## Mus musculus Activator of basal transcription 1 (Abt1) [Q9QYL7]

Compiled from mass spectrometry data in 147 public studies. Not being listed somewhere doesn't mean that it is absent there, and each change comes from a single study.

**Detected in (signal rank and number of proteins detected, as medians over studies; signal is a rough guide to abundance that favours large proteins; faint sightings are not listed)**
• muscle stem cells | #1500 of 6900 (1 study)
• LLC cells | #1400 of 5500 (1 study)
• pluripotent stem cells | #1800 of 7000 (1 study)
• small cell lung cancer cells | #1700 of 5700 (1 study)
• activated CD4+ T cells | #1800 of 4800 (1 study)
• BV-2 cells | #2300 of 6200 (3 studies, 2100 to 4100)
• embryonic stem cells | #2100 of 5000 (21 studies, middle half 1500 to 2600)
• Th2 cells | #2600 of 7200 (2 studies, 2000 to 3200)
• J774A.1 cells | #2400 of 5900 (1 study)
• activated B cells | #2900 of 7800 (2 studies, 2600 to 3200)
• immortalized bone marrow-derived macrophages | #2300 of 4800 (4 studies, 1400 to 2400)
• lymph node T cells | #2800 of 7000 (1 study)
• mini-oocytes | #2600 of 6000 (1 study)
• BMA3.1A7 cells | #2500 of 5500 (1 study)
• Neuro-2a cells | #2900 of 7200 (2 studies, 2400 to 3500)
• spermatogonia | #2700 of 5900 (2 studies, 2500 to 3000)
• MEF cells | #2600 of 5100 (1 study)
• blastocyst | #2600 of 5200 (2 studies, 2200 to 3000)
• somites | #3100 of 7500 (1 study)
• CD8+ T cells | #3000 of 6700 (12 studies, middle half 2300 to 3500)
• peritoneal mast cells | #2500 of 4700 (1 study)
• RAW264.7 cells | #2800 of 5500 (2 studies, 2500 to 3000)
• NIH-3T3 cells | #3100 of 6800 (2 studies, 2400 to 3800)
• naive CD4+ T cells | #2500 of 4500 (1 study)
• posterior presomitic mesoderm | #3300 of 7400 (1 study)
• hematopoietic progenitor cells | #3100 of 6600 (1 study)
• retinal progenitor cells | #2600 of 4700 (1 study)
• spinal cord stem cell cultures | #3400 of 7700 (1 study)
• anterior presomitic mesoderm | #3300 of 7500 (1 study)
• T-cell blasts | #2500 of 4100 (1 study)
• Y1 cells | #2200 of 3400 (1 study)
• gastruloids | #2800 of 5000 (1 study)
• B16 cells | #2900 of 5600 (1 study)
• Ba/F3 cells | #2900 of 5300 (2 studies, 2800 to 2900)
• CD4+ T cells | #3300 of 7100 (5 studies, 2600 to 4600)
• Hepa 1-6 cells | #3100 of 6100 (2 studies, 3100 to 3200)
• mIMCD-3 cells | #2900 of 5100 (2 studies, 2700 to 3100)
• pancreatic cancer organoids | #2900 of 5100 (1 study)
• B16-F10 cells | #3500 of 7400 (1 study)
• embryonic fibroblasts | #3300 of 6400 (11 studies, middle half 2700 to 4200)
• LM3 cells | #3100 of 5800 (1 study)
• embryo | #3100 of 5700 (1 study)
• blood progenitor cells | #3800 of 8300 (1 study)
• ML-1 cells | #3500 of 7000 (1 study)
• spermatocytes | #3500 of 7000 (1 study)
• MII oocytes | #3000 of 5200 (2 studies, 2600 to 3500)
• MH22a cells | #3400 of 6300 (1 study)
• cytotoxic T cells | #3400 of 6600 (5 studies, 2900 to 3500)
• kidney medullary cells | #2800 of 4200 (1 study)
• T cells | #3600 of 6800 (2 studies, 3400 to 3800)
• IMG microglial cells | #3900 of 7700 (2 studies, 3500 to 4200)
• Th17 cells | #3400 of 6000 (1 study)
• thymus | #4000 of 8000 (1 study)
• lung adenocarcinoma cells | #3400 of 5500 (1 study)
• immortalized macrophages | #3200 of 4900 (1 study)
• tenocytes | #3600 of 6200 (1 study)
• MutuDC cells | #3700 of 6400 (1 study)
• CGR8 cells | #3600 of 6000 (1 study)
• head | #3600 of 5800 (1 study)
• hepatoma cells | #4600 of 8600 (1 study)
• glomeruli | #4900 of 9700 (1 study)
• lung fibroblasts | #4200 of 7100 (1 study)
• hepatocytes | #4200 of 7100 (2 studies, 4100 to 4400)
• NSC-34 cells | #4000 of 6300 (1 study)
• spinal cord macrophages | #4600 of 8400 (1 study)
• neural stem cells | #4000 of 6200 (2 studies, 2300 to 5800)
• fibroblasts | #4600 of 7900 (1 study)
• liver | #4500 of 7000 (4 studies, 3100 to 4700)
• N9 microglia | #4300 of 6300 (1 study)
• B cells | #4200 of 6000 (1 study)
• pancreatic cancer cells | #4700 of 7100 (1 study)
• C2C12 cells | #4900 of 7200 (1 study)
• cortical neurons | #5400 of 8600 (1 study)
• testis | #5600 of 8900 (2 studies, 4300 to 6900)
• hippocampus | #5500 of 8400 (1 study)
• spleen | #5400 of 8100 (3 studies, 4700 to 5500)
• pancreas | #5500 of 7900 (1 study)
• kidney glomerulus | #5900 of 8800 (1 study)
• primary neurons | #6100 of 9200 (1 study)

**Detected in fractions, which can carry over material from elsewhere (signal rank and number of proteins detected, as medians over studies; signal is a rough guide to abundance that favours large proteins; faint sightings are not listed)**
• pluripotent stem cells, chromatin | #440 of 5600 (1 study)
• embryonic stem cells, chromatin | #770 of 3500 (5 studies, 220 to 960)
• embryonic stem cells, nucleus | #1000 of 4900 (2 studies, 630 to 1400)

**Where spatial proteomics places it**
• nucleus, non-chromatin | E14TG2a cells

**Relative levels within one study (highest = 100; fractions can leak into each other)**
• blastocyst 100, morula 69, 8-cell embryo 58, MII oocytes 54, down to late 2-cell embryo 33
• BV-2 cells 100, microglia 19
• fractions of neural stem cells: nucleus 100, cytosol 51, whole 36

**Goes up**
• 8-cell embryo vs 4-cell embryo, in mouse oocytes and preimplantation embryos: 1.5-fold (n=3)
• LPS + IL-4 stimulation vs naive, in primary B cells from mouse lymph nodes, activated in culture: 3.1-fold (n=3)
• activated vs naive, in primary B cells from mouse lymph nodes: 2.6-fold (n=3)
• LPS and IL-4 (24 h) vs naive, in CD19+ B cells sorted from lymph nodes of adult C57BL/6 mice: 2.5-fold (n=3)
• TLR9 ligand added vs none, in wild-type B cells stimulated with anti-IgM and anti-CD40, in splenic CD23+ B cells from mice, purified and stimulated in vitro: 1.3-fold (n=4)
• anti-CD40 + IL-4 (40 h) vs naive, in B cells purified from lymph nodes of adult C57BL/6 mice: 1.7-fold (n=3)
• anti-IgM (40 h) vs naive, in B cells purified from lymph nodes of adult C57BL/6 mice: 1.6-fold (n=3)
• anti-IgM + anti-CD40 (40 h) vs naive, in B cells purified from lymph nodes of adult C57BL/6 mice: 2-fold (n=3)
• anti-IgM + anti-CD40 + IL-4 (40 h) vs naive, in B cells purified from lymph nodes of adult C57BL/6 mice: 1.9-fold (n=3)
• anti-IgM + IL-4 (40 h) vs naive, in B cells purified from lymph nodes of adult C57BL/6 mice: 1.7-fold (n=3)
• CD3/CD28 activation for 24 h vs non-stimulated, empty vector, in primary CD4+ T cells from mice transduced with an empty vector: 1.7-fold (n=4)
• CD3/CD28 activation for 48 h vs non-stimulated, empty vector, in primary CD4+ T cells from mice transduced with an empty vector: 2.1-fold (n=4)
• CD3/CD28 stimulation for 48 h vs not stimulated, Foxk1 knockout, in CD8+ T cells from wild-type mice: 1.9-fold (n=4)
• wild-type C. rodentium-attached cells (6 dpi) vs uninfected, in EpCAM+ colonic epithelial cells sorted from distal colon of C57BL/6 mice: 1.5-fold (n=3)
• CRM12 C. rodentium-attached cells (6 dpi) vs uninfected, in EpCAM+ colonic epithelial cells sorted from distal colon of C57BL/6 mice: 1.5-fold (n=3)
• CYLD-deficient vs wild-type, day 4 of reprogramming, in mouse embryonic fibroblasts and early iPSC colonies during reprogramming with Yamanaka factors: 1.7-fold (n=3)
• day 3 vs day 0 of reprogramming, CYLD-deficient, in mouse embryonic fibroblasts and early iPSC colonies during reprogramming with Yamanaka factors: 1.8-fold (n=3)
• LPS (24 h) vs untreated, in immortalized mouse macrophages (wild type): 2-fold (n=3)
• wild-type Citrobacter rodentium infection vs uninfected, in intestinal epithelial cells isolated from the colon of mice: 1.8-fold (n=2)
• late 2-cell embryo vs late 1-cell embryo, in mouse oocytes and preimplantation embryos: quantified only in late 2-cell (n=3)
• low arginine vs normal arginine medium, both with DMSO, in mouse MBEC4 brain microvascular endothelial cells: 1.8-fold (n=3)
• low arginine vs normal arginine medium, both with GCN2iB, in mouse MBEC4 brain microvascular endothelial cells: 1.7-fold (n=3)
• round spermatids vs late diplotene spermatocytes, in sorted male germ cells from mouse testis: 3-fold (n=3)

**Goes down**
• C. rodentium-attached vs non-attached cells, wild-type infection at 6 dpi, in EpCAM+ colonic epithelial cells sorted from distal colon of C57BL/6 mice: 2-fold (n=3)
• C. rodentium-attached vs non-attached cells, CRM12 infection at 6 dpi, in EpCAM+ colonic epithelial cells sorted from distal colon of C57BL/6 mice: 1.5-fold (n=3)
• 2i + LIF medium vs serum + LIF medium, in chromatin purified by SPACE from 46C mouse embryonic stem cells: 1.6-fold (n=2)
• Ctu1 knockout vs control, both with 50 nM rapamycin, in mouse EPP2 pancreatic cancer cells with doxycycline-induced Cas9: 1.5-fold (n=5)
• 450 mOsm/l medium vs 350 mOsm/l control, both at 37 °C, in quiescent primary lung fibroblasts from mice, grown to confluence in culture: 1.3-fold (n=2)
• 32 °C vs 37 °C, both in 350 mOsm/l medium, in quiescent primary lung fibroblasts from mice, grown to confluence in culture: 1.3-fold (n=2)
• IgE and IL-33 vs untreated, in cultured primary mouse mast cells: 1.8-fold (n=4)
• IL-4 and IL-33 vs untreated, in cultured primary mouse mast cells: 1.9-fold (n=4)
• IgE, IL-4 and IL-33 vs untreated, in cultured primary mouse mast cells: 2.4-fold (n=4)
• IFN-γ and LPS (24 h) vs untreated, in mouse RAW264.7 macrophage cell line: 22-fold (n=3, technical repeats)
• 4 weeks vs 1 week of age, in spleen of C57BL/6J mice: 1.6-fold (n=10)

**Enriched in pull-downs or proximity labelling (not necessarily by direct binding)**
• Klf2 pull-down vs control pull-down, in nuclear extracts of mouse embryonic stem cells incubated with beads: 3.5-fold (n=2, technical repeats)

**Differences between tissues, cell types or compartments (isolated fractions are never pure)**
• nucleus vs whole cell input, in mouse neural stem cells: 2.8-fold higher (n=4)
• nucleus vs cytosol, in mouse neural stem cells: 2-fold higher (n=4)